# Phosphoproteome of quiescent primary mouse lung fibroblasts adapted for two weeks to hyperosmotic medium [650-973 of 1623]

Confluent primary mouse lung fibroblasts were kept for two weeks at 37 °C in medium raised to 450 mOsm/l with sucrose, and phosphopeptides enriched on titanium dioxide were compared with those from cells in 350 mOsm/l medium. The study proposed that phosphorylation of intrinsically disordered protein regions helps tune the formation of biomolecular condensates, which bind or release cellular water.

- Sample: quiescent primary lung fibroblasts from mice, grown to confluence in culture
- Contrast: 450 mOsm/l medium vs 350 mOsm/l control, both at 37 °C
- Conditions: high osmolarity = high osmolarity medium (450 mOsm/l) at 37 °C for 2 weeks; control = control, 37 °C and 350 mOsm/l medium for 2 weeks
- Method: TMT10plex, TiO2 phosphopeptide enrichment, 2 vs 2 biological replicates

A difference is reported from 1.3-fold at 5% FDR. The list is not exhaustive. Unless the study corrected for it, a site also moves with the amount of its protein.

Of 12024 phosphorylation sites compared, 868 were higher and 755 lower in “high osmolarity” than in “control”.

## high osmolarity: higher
gene name	residue	protein id	description	factor
Srrm2	S2381	Q8BTI8	Serine/arginine repetitive matrix protein 2	1.6-fold
Irs2	T571	P81122	Insulin receptor substrate 2	1.6-fold
Maged2	S194	Q99PB4	Melanoma-associated antigen D1	1.6-fold
Frmd6	S525	Q8C0V9	FERM domain-containing protein 6	1.6-fold
Speg	S2182	Q62407	Striated muscle-specific serine/threonine-protein kinase	1.6-fold
Tnfrsf9	S240	P20334	Tumor necrosis factor receptor superfamily member 9	1.6-fold
Rapgef1	S390	Q91ZZ2	CRK SH3-binding GNRP	1.6-fold
Gys1	S647	Q9Z1E4	Glycogen [starch] synthase, muscle	1.6-fold
Cdc42ep1	S121	Q91W92	Cdc42 effector protein 1	1.6-fold
Frmd6	S544	Q8C0V9	FERM domain-containing protein 6	1.6-fold
Q3TQI7	S15	Q3TQI7	Splicing factor C9orf78 homolog	1.6-fold
Mon1a	S56	Q6PDG8	Vacuolar fusion protein MON1 homolog A	1.6-fold
Tns2	Y483	Q8CGB6	Tensin-2	1.6-fold
Ptma	S2	P26350	Prothymosin alpha	1.6-fold
Vipas39	S119	Q8BGQ1	Spermatogenesis-defective protein 39 homolog	1.6-fold
Basp1	S169	Q91XV3	Brain acid soluble protein 1	1.6-fold
Map1a	S644	Q9QYR6	Microtubule-associated protein 1A	1.6-fold
Epn2	S192	Q8CHU3	Epsin-2	1.6-fold
Adcy6	S53	Q01341	Adenylate cyclase type 6	1.6-fold
Mepce	S191	Q8K3A9	7SK snRNA methylphosphate capping enzyme	1.6-fold
Acap2	S384	Q6ZQK5	Arf-GAP with coiled-coil, ANK repeat and PH domain-containing protein 2	1.6-fold
Trim47	S393	Q8C0E3	Tripartite motif-containing protein 47	1.6-fold
Specc1	S914	Q5SXY1	Cytospin-B	1.6-fold
Plcl1	S78	Q3USB7	Inactive phospholipase C-like protein 1	1.6-fold
Ranbp2	S1154	Q9ERU9	E3 SUMO-protein ligase RanBP2	1.6-fold
Nat6	S233	Q3UVC9	N-acetyltransferase 6	1.6-fold
Cux1	S37	H3BLS0	Homeobox protein cut-like	1.6-fold
Ksr1	S518	Q61097	Kinase suppressor of Ras 1	1.6-fold
Myo9b	S1647	Q9QY06	Unconventional myosin-IXb	1.6-fold
Jade1	S802	Q6ZPI0	Protein Jade-1	1.6-fold
Bcr	S475	Q6PAJ1	Breakpoint cluster region protein	1.6-fold
Kank1	S70	E9Q238	KN motif and ankyrin repeat domains 1	1.6-fold
Lpin2	S186	Q99PI5	Phosphatidate phosphatase LPIN2	1.6-fold
Cnksr3	S383	Q8BMA3	Connector enhancer of kinase suppressor of ras 3	1.6-fold
Tjp2	S1136	Q9Z0U1	Tight junction protein ZO-2	1.6-fold
Hectd1	S1389	Q69ZR2	E3 ubiquitin-protein ligase HECTD1	1.6-fold
Larp7	S256	Q05CL8	La-related protein 7	1.6-fold
Safb	S235	D3YXK2	Scaffold attachment factor B1	1.6-fold
Tbc1d10b	S673	Q8BHL3	TBC1 domain family member 10B	1.6-fold
Slc33a1	S42	Q99J27	Acetyl-coenzyme A transporter 1	1.6-fold
Wnk1	S2007	P83741	Serine/threonine-protein kinase WNK1	1.6-fold
Mtfr1l	S235	Q9CWE0	Mitochondrial fission regulator 1-like	1.6-fold
Dlc1	S98	Q9R0Z9	Rho GTPase-activating protein 7	1.6-fold
Ahnak2	S843	F7DBB3		1.6-fold
Pip4k2b	S326	Q80XI4	Phosphatidylinositol 5-phosphate 4-kinase type-2 beta	1.6-fold
Olfr846	S230 and/or Y235	Q8VET8	Olfactory receptor	1.6-fold
Purg	S159 and/or S163 and/or S166	Q8R4E6	Purine-rich element-binding protein gamma	1.6-fold
Slc16a1	S491	P53986	Monocarboxylate transporter 1	1.5-fold
Abcc5	S43	Q9R1X5	ATP-binding cassette sub-family C member 5	1.5-fold
Ppp1r12a	S445	Q9DBR7	Protein phosphatase 1 regulatory subunit 12A	1.5-fold
Nek1	S820	P51954	Serine/threonine-protein kinase Nek1	1.5-fold
Pkm	S100	P52480	Pyruvate kinase PKM	1.5-fold
Acap2	S387	Q6ZQK5	Arf-GAP with coiled-coil, ANK repeat and PH domain-containing protein 2	1.5-fold
Ndrg1	S344	Q62433	Protein NDRG1	1.5-fold
Ptk2	Y861	P34152	Focal adhesion kinase 1	1.5-fold
Atp2b1	S1155	G5E829	Plasma membrane calcium-transporting ATPase 1	1.5-fold
Hspa4l	S409	P48722	Heat shock 70 kDa protein 4L	1.5-fold
Cobll1	S993	Q3UMF0	Cordon-bleu protein-like 1	1.5-fold
Ndrg1	S330	Q62433	Protein NDRG1	1.5-fold
Rnf4	S98 and/or S99	Q9QZS2	E3 ubiquitin-protein ligase RNF4	1.5-fold
Hbp1	S380	Q8R316	HMG box-containing protein 1	1.5-fold
Phactr4	S148	Q501J7	Phosphatase and actin regulator 4	1.5-fold
Samd4a	S168	Q8CBY1	Protein Smaug homolog 1	1.5-fold
Zc3h11a	S741	Q6NZF1	Zinc finger CCCH domain-containing protein 11A	1.5-fold
Sptbn1	S2127	Q62261	Spectrin beta chain, non-erythrocytic 1	1.5-fold
Dcp1a	S162	Q91YD3	mRNA-decapping enzyme 1A	1.5-fold
Sec16a	S2053	E9QAT4	Protein transport protein Sec16A	1.5-fold
Gtpbp1	S44 and/or S47	O08582	GTP-binding protein 1	1.5-fold
Phactr4	S457	Q501J7	Phosphatase and actin regulator 4	1.5-fold
Bcl6	S331	P41183	B-cell lymphoma 6 protein homolog	1.5-fold
Phactr4	S152	Q501J7	Phosphatase and actin regulator 4	1.5-fold
Gys1	S412	Q9Z1E4	Glycogen [starch] synthase, muscle	1.5-fold
Nav1	S197 and/or S202	Q8CH77	Neuron navigator 1	1.5-fold
Amotl2	S716	Q8K371	Angiomotin-like protein 2	1.5-fold
Prrc2c	S1222	Q3TLH4	Protein PRRC2C	1.5-fold
Slc15a4	S281	Q91W98	Solute carrier family 15 member 4	1.5-fold
Cbx1	S89	P83917	Chromobox protein homolog 1	1.5-fold
Irs2	S590	P81122	Insulin receptor substrate 2	1.5-fold
Pikfyve	S475	Q9Z1T6	1-phosphatidylinositol 3-phosphate 5-kinase	1.5-fold
Cgn	S326 and/or S339	P59242	Cingulin	1.5-fold
Khdc4	S569	Q3TCX3	KH homology domain-containing protein 4	1.5-fold
Nedd4l	S477	Q8CFI0	E3 ubiquitin-protein ligase NEDD4-like	1.5-fold
Cflar	T189	O35732	CASP8 and FADD-like apoptosis regulator	1.5-fold
Mprip	S485	P97434	Myosin phosphatase Rho-interacting protein	1.5-fold
Smpd3	S292	Q9JJY3	Sphingomyelin phosphodiesterase 3	1.5-fold
Srrm2	S333	Q8BTI8	Serine/arginine repetitive matrix protein 2	1.5-fold
Capg	S341	P24452	Macrophage-capping protein	1.5-fold
Sgta	S89	Q8BJU0	Small glutamine-rich tetratricopeptide repeat-containing protein alpha	1.5-fold
Arhgef26	S390	D3YYY8	Rho guanine nucleotide exchange factor 26	1.5-fold
Ptpn13	T902	Q64512	Tyrosine-protein phosphatase non-receptor type 13	1.5-fold
Slc16a1	T462	P53986	Monocarboxylate transporter 1	1.5-fold
Ndrg1	S333	Q62433	Protein NDRG1	1.5-fold
Rmdn3	S83	Q3UJU9	Regulator of microtubule dynamics protein 3	1.5-fold
Basp1	T31	Q91XV3	Brain acid soluble protein 1	1.5-fold
Srrm1	T745	Q52KI8	Serine/arginine repetitive matrix protein 1	1.5-fold
Isyna1	S524	Q9JHU9	Inositol-3-phosphate synthase 1	1.5-fold
Tbx3	S407	P70324	T-box transcription factor TBX3	1.5-fold
Dlg5	S1669	E9Q9R9	Disks large homolog 5	1.5-fold
Stard13	S133	Q923Q2	StAR-related lipid transfer protein 13	1.5-fold
Cgn	S445	P59242	Cingulin	1.5-fold
1700025G04Rik	S95	Q8K207	Uncharacterized protein C1orf21 homolog	1.5-fold
Ppp1r2	S122	Q9DCL8	Protein phosphatase inhibitor 2	1.5-fold
Sf3b1	S194	Q99NB9	Splicing factor 3B subunit 1	1.5-fold
Tgoln1	S117	Q62313	Trans-Golgi network integral membrane protein 1	1.5-fold
Irf3	S135	P70671	Interferon regulatory factor 3	1.5-fold
Shkbp1	S646	Q6P7W2	SH3KBP1-binding protein 1	1.5-fold
Cgnl1	T205	Q6AW69	Cingulin-like protein 1	1.5-fold
Trim3	S7	Q9R1R2	Tripartite motif-containing protein 3	1.5-fold
Top2b	S1511	Q64511	DNA topoisomerase 2-beta	1.5-fold
Aff4	S689	Q9ESC8	AF4/FMR2 family member 4	1.5-fold
Gpr137c	S351	E9Q343	G protein-coupled receptor TM7SF1L2	1.5-fold
Arpp19	S104	P56212	cAMP-regulated phosphoprotein 19	1.5-fold
Pak1	S155	O88643	Non-specific serine/threonine protein kinase	1.5-fold
Irf2bp1	S453	Q8R3Y8	Interferon regulatory factor 2-binding protein 1	1.5-fold
Lpin2	S187	Q99PI5	Phosphatidate phosphatase LPIN2	1.5-fold
Rab23	S200	P35288	Ras-related protein Rab-23	1.5-fold
Wwc2	S903	Q6NXJ0	Protein WWC2	1.5-fold
Ctnnd1	S252	P30999	Catenin delta-1	1.5-fold
Sfr1	S163	Q8BP27	Swi5-dependent recombination DNA repair protein 1 homolog	1.5-fold
Phldb2	S490	Q8K1N2	Pleckstrin homology-like domain family B member 2	1.5-fold
Fmn1	S842	Q05860	Formin-1	1.5-fold
Mast4	S353	Q811L6	Microtubule-associated serine/threonine-protein kinase 4	1.5-fold
Irs2	S385	P81122	Insulin receptor substrate 2	1.5-fold
Prrc2c	S610	Q3TLH4	Protein PRRC2C	1.5-fold
Cic	S1208	Q924A2	Protein capicua homolog	1.5-fold
Osbpl11	S194	Q8CI95	Oxysterol-binding protein	1.5-fold
Srsf3	S108	P84104	Serine/arginine-rich splicing factor 3	1.5-fold
Slc4a7	S960	Q8BTY2	Anion exchange protein	1.5-fold
Speg	S2361	Q62407	Striated muscle-specific serine/threonine-protein kinase	1.5-fold
Ctnnd1	S268	P30999	Catenin delta-1	1.5-fold
Tjp2	S410	Q9Z0U1	Tight junction protein ZO-2	1.5-fold
Rragc	S15	Q99K70	Ras-related GTP-binding protein C	1.5-fold
Map1a	S898	Q9QYR6	Microtubule-associated protein 1A	1.5-fold
Hmox1	S242	P14901	Heme oxygenase 1	1.5-fold
Arhgef7	S447	Q9ES28	Rho guanine nucleotide exchange factor 7	1.5-fold
Ppp1r2	S123	Q9DCL8	Protein phosphatase inhibitor 2	1.5-fold
Cds2	T30	Q99L43	Phosphatidate cytidylyltransferase 2	1.5-fold
Arhgap29	S521	Q8CGF1	Rho GTPase-activating protein 29	1.5-fold
Fnbp4	S978	Q6ZQ03	Formin-binding protein 4	1.5-fold
Phldb2	S510	Q8K1N2	Pleckstrin homology-like domain family B member 2	1.5-fold
Sash1	S163	P59808	SAM and SH3 domain-containing protein 1	1.5-fold
Sntb2	S202	Q61235	Beta-2-syntrophin	1.5-fold
Cdc42ep3	S89	Q9CQC5	Cdc42 effector protein 3	1.5-fold
Nav1	S148	Q8CH77	Neuron navigator 1	1.5-fold
Alkbh5	S385	Q3TSG4	RNA demethylase ALKBH5	1.5-fold
Maged2	S84	Q99PB4	Melanoma-associated antigen D1	1.5-fold
Mapk13	Y182	Q9Z1B7	Mitogen-activated protein kinase	1.5-fold
Srrm2	S960 and/or S962 and/or T963	Q8BTI8	Serine/arginine repetitive matrix protein 2	1.5-fold
Rtn1	S487	Q8K0T0	Reticulon	1.5-fold
Hspa4	S76	Q61316	Heat shock 70 kDa protein 4	1.5-fold
Mapk4	S504	Q6P5G0	Mitogen-activated protein kinase 4	1.5-fold
Trip11	S1839	E9Q512	Thyroid hormone receptor interactor 11	1.5-fold
Slc16a1	S483	P53986	Monocarboxylate transporter 1	1.5-fold
Fat4	S4878	Q2PZL6	Protocadherin Fat 4	1.5-fold
Sec16a	S2063	E9QAT4	Protein transport protein Sec16A	1.5-fold
Mast4	S359	Q811L6	Microtubule-associated serine/threonine-protein kinase 4	1.5-fold
Dtnb	T468	O70585	Dystrobrevin	1.5-fold
Pcyt1a	T325 and/or S331	P49586	Choline-phosphate cytidylyltransferase A	1.5-fold
Mpdz	S231	D3YUX2	Multiple PDZ domain protein	1.5-fold
Rab11fip1	S201	Q9D620	Rab11 family-interacting protein 1	1.5-fold
Samd4b	S278	Q80XS6	Protein Smaug homolog 2	1.5-fold
Map1a	T893	Q9QYR6	Microtubule-associated protein 1A	1.5-fold
Acss2	S263	Q9QXG4	Acetyl-coenzyme A synthetase, cytoplasmic	1.5-fold

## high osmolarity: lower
gene name	residue	protein id	description	factor
Osbpl8	S342	B9EJ86	Oxysterol-binding protein	1.6-fold
Ero1l	S115	Q4FK57	ERO1-like protein alpha	1.6-fold
Add3	S42	Q9QYB5	Gamma-adducin	1.6-fold
Sap30bp	S77	Q02614	SAP30-binding protein	1.6-fold
Thoc2	S1222	B1AZI6	THO complex subunit 2	1.6-fold
Trmt10c	S79	Q3UFY8	tRNA methyltransferase 10 homolog C	1.6-fold
Znf652	T103 and/or S110	Q5DU09	Zinc finger protein 652	1.6-fold
Flnb	T519	Q80X90	Filamin-B	1.6-fold
Flna	S1946	Q8BTM8	Filamin-A	1.6-fold
Akt1	S124	P31750	RAC-alpha serine/threonine-protein kinase	1.6-fold
Flnc	S2257	Q8VHX6	Filamin-C	1.6-fold
Nolc1	T600	E9Q5C9	Nucleolar and coiled-body phosphoprotein 1	1.6-fold
Cyr61	S276	Q3TX21	Protein CYR61	1.6-fold
Tshz3	S672	Q8CGV9	Teashirt homolog 3	1.6-fold
Cd244	S287	Q07763	Natural killer cell receptor 2B4	1.6-fold
Brwd1	S1857	Q921C3	Bromodomain and WD repeat-containing protein 1	1.6-fold
Brd7	S279	O88665	Bromodomain-containing protein 7	1.6-fold
Fn1	S2475	P11276	Fibronectin	1.6-fold
R3hdm1	T974	B9EHE8	R3hdm1 protein	1.6-fold
Dnttip2	S37	Q8R2M2	Deoxynucleotidyltransferase terminal-interacting protein 2	1.6-fold
Syne2	S3672	Q6ZWQ0	Nesprin-2	1.6-fold
Casp7	S17	P97864	Caspase-7	1.6-fold
Srf	S220	Q9JM73	Serum response factor	1.6-fold
Sae1	S189	Q9R1T2	SUMO-activating enzyme subunit 1	1.6-fold
Ercc5	Y144	P35689	DNA repair protein complementing XP-G cells homolog	1.6-fold
Map1b	S1307	P14873	Microtubule-associated protein 1B	1.6-fold
0610010K14Rik	S95	F6XN97	Chromatin complexes subunit BAP18	1.6-fold
Rem1	S256	O35929	GTP-binding protein REM 1	1.6-fold
Inf2	S1212	Q0GNC1	Inverted formin-2	1.6-fold
Fosl1	S16	P48755	Fos-related antigen 1	1.6-fold
Atp13a1	S896	Q9EPE9	Endoplasmic reticulum transmembrane helix translocase	1.6-fold
Flnb	S833	Q80X90	Filamin-B	1.6-fold
Pdcd11	S1490	Q6NS46	Protein RRP5 homolog	1.6-fold
Ddx21	S64	Q9JIK5	Nucleolar RNA helicase 2	1.6-fold
Eif4ebp1	S64	Q60876	Eukaryotic translation initiation factor 4E-binding protein 1	1.6-fold
Nqo1	S82	Q64669	NAD(P)H dehydrogenase [quinone] 1	1.6-fold
Rassf1	S184	Q99MK9	Ras association domain-containing protein 1	1.6-fold
Ncor2	S1528	Q9WU42	Nuclear receptor corepressor 2	1.6-fold
Brd1	S814	G5E8P1	Bromodomain-containing protein 1	1.6-fold
Phf10	S269	Q9D8M7	PHD finger protein 10	1.6-fold
Flnb	S1415	Q80X90	Filamin-B	1.6-fold
Flnc	S560	Q8VHX6	Filamin-C	1.6-fold
Prrc2a	T799 and/or S808	Q7TSC1	Protein PRRC2A	1.6-fold
Dync1li2	S443	Q6PDL0	Cytoplasmic dynein 1 light intermediate chain 2	1.6-fold
Thrap3	S572	Q569Z6	Thyroid hormone receptor-associated protein 3	1.6-fold
Actn4	S160	P57780	Alpha-actinin-2	1.6-fold
Spats2l	S159	Q91WJ7	SPATS2-like protein	1.6-fold
Ssbp3	S352	Q9D032	Single-stranded DNA-binding protein 3	1.6-fold
Wrnip1	T85	Q91XU0	ATPase WRNIP1	1.6-fold
Dnmt1	T308	P13864	DNA (cytosine-5)-methyltransferase 1	1.6-fold
Naca	S1177	P70670	Nascent polypeptide-associated complex subunit alpha, muscle-specific form	1.6-fold
Tex264	S234	E9Q137	Testis-expressed protein 264 homolog	1.6-fold
Thbs1	S193	P35441	Thrombospondin-1	1.6-fold
Eif4b	S93	Q8BGD9	Eukaryotic translation initiation factor 4B	1.6-fold
Golim4	S546	Q8BXA1	Golgi integral membrane protein 4	1.6-fold
Sytl1	S120	Q99N80	Synaptotagmin-like protein 1	1.6-fold
Iscu	S15	Q9D7P6	Iron-sulfur cluster assembly enzyme ISCU	1.5-fold
Bclaf1	T403	Q8K019	Bcl-2-associated transcription factor 1	1.5-fold
Flna	S1630	Q8BTM8	Filamin-A	1.5-fold
Tmem176b	S253	Q9R1Q6	Transmembrane protein 176B	1.5-fold
Fblim1	S193	Q71FD7	Filamin-binding LIM protein 1	1.5-fold
Plec	S4399	Q9QXS1	Plectin	1.5-fold
Als2	S1329	Q920R0	Alsin	1.5-fold
Hnrnph1	S23	O35737	Heterogeneous nuclear ribonucleoprotein H	1.5-fold
Top2a	S1521	Q01320	DNA topoisomerase 2-alpha	1.5-fold
Arid4a	S867	F8VPQ2	AT-rich interactive domain-containing protein 4A	1.5-fold
Pdcd11	S1468	Q6NS46	Protein RRP5 homolog	1.5-fold
Sipa1l1	S1117	Q8C0T5	Signal-induced proliferation-associated 1-like protein 1	1.5-fold
Raph1	S858	F2Z3U3	Ras association (RalGDS/AF-6) and pleckstrin homology domains 1	1.5-fold
Prkag2	S87	Q91WG5	5'-AMP-activated protein kinase subunit gamma-2	1.5-fold
Ptpn21	S679	Q62136	Protein-tyrosine-phosphatase	1.5-fold
Flna	S2319 and/or S2327	Q8BTM8	Filamin-A	1.5-fold
Itpr1	S1765	P11881	Inositol 1,4,5-trisphosphate-gated calcium channel ITPR1	1.5-fold
Ecm1	Y92	Q61508	Extracellular matrix protein 1	1.5-fold
Slc4a4	S1044	O88343	Electrogenic sodium bicarbonate cotransporter 1	1.5-fold
Bclaf3	S205	A2AG58	BCLAF1 and THRAP3 family member 3	1.5-fold
Hjurp	S602	Q6PG16	Holliday junction recognition protein	1.5-fold
Sec61b	S17	Q9CQS8	Protein transport protein Sec61 subunit beta	1.5-fold
Marcks	S140	P26645	Myristoylated alanine-rich C-kinase substrate	1.5-fold
Mdc1	S438	Q5PSV9	Mediator of DNA damage checkpoint protein 1	1.5-fold
Carmil1	S1335	Q6EDY6	F-actin-uncapping protein LRRC16A	1.5-fold
Sorbs1	S62	Q62417	Sorbin and SH3 domain-containing protein 1	1.5-fold
Ranbp2	S3036	Q9ERU9	E3 SUMO-protein ligase RanBP2	1.5-fold
Arpc5l	S64	Q9D898	Actin-related protein 2/3 complex subunit 5-like protein	1.5-fold
Bysl	S97	O54825	Bystin	1.5-fold
Rbm28	S231 and/or S239	Q8CGC6	RNA-binding protein 28	1.5-fold
Kiaa0754	S572	A0A286YD76	Microtubule-actin crosslinking factor 1	1.5-fold
Thada	S1006	A8C756	tRNA (32-2'-O)-methyltransferase regulator THADA	1.5-fold
Baz1b	S158	Q9Z277	Tyrosine-protein kinase BAZ1B	1.5-fold
Cc2d1a	S458	Q8K1A6	Coiled-coil and C2 domain-containing protein 1A	1.5-fold
Zfp106	S886	E9Q7S1	Zinc finger protein 106	1.5-fold
Lig3	S244	P97386	DNA ligase	1.5-fold
Rif1	S2144	Q6PR54	Telomere-associated protein RIF1	1.5-fold
Zfp106	S1273	E9Q7S1	Zinc finger protein 106	1.5-fold
Rrp7a	S99	Q9D1C9	Ribosomal RNA-processing protein 7 homolog A	1.5-fold
Eva1b	T103	Q8K2Y3	Protein eva-1 homolog B	1.5-fold
Uri1	S418	Q3TLD5	Unconventional prefoldin RPB5 interactor	1.5-fold
Tcof1	S1191	O08784	Treacle protein	1.5-fold
Parn	S569	Q8VDG3	Poly(A)-specific ribonuclease PARN	1.5-fold
Rtf1	S702	A2AQ19	RNA polymerase-associated protein RTF1 homolog	1.5-fold
Edc4	S849	Q3UJB9	Enhancer of mRNA-decapping protein 4	1.5-fold
Map4	T596	P27546	Microtubule-associated protein 4	1.5-fold
Mtss2	S564	Q6P9S0	Protein MTSS 2	1.5-fold
Mxra7	S118	Q9CZH7	Matrix-remodeling-associated protein 7	1.5-fold
Inf2	T1203	Q0GNC1	Inverted formin-2	1.5-fold
Cdc5l	S303	Q6A068	Cell division cycle 5-like protein	1.5-fold
Dennd4c	S1221	A6H8H2	DENN domain-containing protein 4C	1.5-fold
Wdr13	S70	Q91V09	WD repeat-containing protein 13	1.5-fold
Smarcc1	S800	P97496	SWI/SNF complex subunit SMARCC1	1.5-fold
Spata45	T2 and/or S3	Q9CVW4	Spermatogenesis-associated protein 45	1.5-fold
Itprid2	S441	Q922B9	Protein ITPRID2	1.5-fold
Pdlim7	T214 and/or T215	Q3TJD7	PDZ and LIM domain protein 7	1.5-fold
Map1b	T834	P14873	Microtubule-associated protein 1B	1.5-fold
Nav3	S275	Q80TN7	Neuron navigator 3	1.5-fold
Spp1	Y166	P10923	Osteopontin	1.5-fold
Snx3	S72	Q78ZM0	Sorting nexin-3	1.5-fold
Fosl1	S193	P48755	Fos-related antigen 1	1.5-fold
Hnrnpab	S247	Q99020	Heterogeneous nuclear ribonucleoprotein A/B	1.5-fold
Phf2	S650	Q9WTU0	Lysine-specific demethylase PHF2	1.5-fold
Rps9	S153	Q6ZWN5	Small ribosomal subunit protein uS4	1.5-fold
Casp7	S16	P97864	Caspase-7	1.5-fold
Stim2	S650	P83093	Stromal interaction molecule 2	1.5-fold
Cyr61	S364	Q3TX21	Protein CYR61	1.5-fold
Phf2	S474 and/or T479	Q9WTU0	Lysine-specific demethylase PHF2	1.5-fold
9530068E07Rik	S177	Q3ULW9	Keratinocyte-associated transmembrane protein 2	1.5-fold
Zfp106	S1018	E9Q7S1	Zinc finger protein 106	1.5-fold
Pdha1	S232	P35486	Pyruvate dehydrogenase E1 component subunit alpha	1.5-fold
Kri1	S142	Q8VDQ9	Protein KRI1 homolog	1.5-fold
Cpox	S333	P36552	Oxygen-dependent coproporphyrinogen-III oxidase, mitochondrial	1.5-fold
Fam162a	S132	Q9D6U8	Protein FAM162A	1.5-fold
Ybx3	S335	Q9JKB3	Y-box-binding protein 3	1.5-fold
Triobp	S674	Q99KW3	TRIO and F-actin-binding protein	1.5-fold
Bicd2	S578	Q921C5	Protein bicaudal D homolog 2	1.5-fold
Ankrd17	S2063	Q99NH0	Ankyrin repeat domain-containing protein 17	1.5-fold
Arcn1	S493	Q5XJY5	Coatomer subunit delta	1.5-fold
Zfp532	S1119	S4R2I9	Zinc finger protein 532	1.5-fold
Map1b	S825	P14873	Microtubule-associated protein 1B	1.5-fold
Gas2l3	S377	Q3UWW6	GAS2-like protein 3	1.5-fold
Ltbr	S267	P50284	Tumor necrosis factor receptor superfamily member 3	1.5-fold
Tcof1	S853	O08784	Treacle protein	1.5-fold
Parp1	S781	P11103	Poly [ADP-ribose] polymerase	1.5-fold
Eif3b	S111	Q8JZQ9	Eukaryotic translation initiation factor 3 subunit B	1.5-fold
Snrpf	S2	P62307	Small nuclear ribonucleoprotein F	1.5-fold
Ddx10	S522	Q80Y44	Probable ATP-dependent RNA helicase DDX10	1.5-fold
Prrc2b	S555 and/or S562	Q7TPM1	Protein PRRC2B	1.5-fold
Serbp1	S234	Q9CY58	SERPINE1 mRNA-binding protein 1	1.5-fold
Vcam1	S165	P29533	Vascular cell adhesion protein 1	1.5-fold
Eif4ebp1	T69	Q60876	Eukaryotic translation initiation factor 4E-binding protein 1	1.5-fold
Map4	T503	P27546	Microtubule-associated protein 4	1.5-fold
Tmem87a	S472 and/or S475	Q8BXN9	Transmembrane protein 87A	1.5-fold
Map7d1	S78	A2AJI0	MAP7 domain-containing protein 1	1.5-fold
Msrb3	S244	Q8BU85	Methionine-R-sulfoxide reductase B3, mitochondrial	1.5-fold
Septin5	S327	Q9Z2Q6	Septin-5	1.5-fold
Map7d1	S460	A2AJI0	MAP7 domain-containing protein 1	1.5-fold
9430020K01Rik	S1248	B7ZN02	Junctional protein associated with coronary artery disease	1.5-fold
Spp1	T170	P10923	Osteopontin	1.5-fold
Nfix	S361	P70257	Nuclear factor 1	1.5-fold
Des	S28	P31001	Desmin	1.5-fold
Thumpd1	S8	Q99J36	THUMP domain-containing protein 1	1.5-fold
Cdkn1a	S78	P39689	Cyclin-dependent kinase inhibitor 1	1.5-fold
Ccdc6	S318	D3YZP9	Coiled-coil domain-containing protein 6	1.5-fold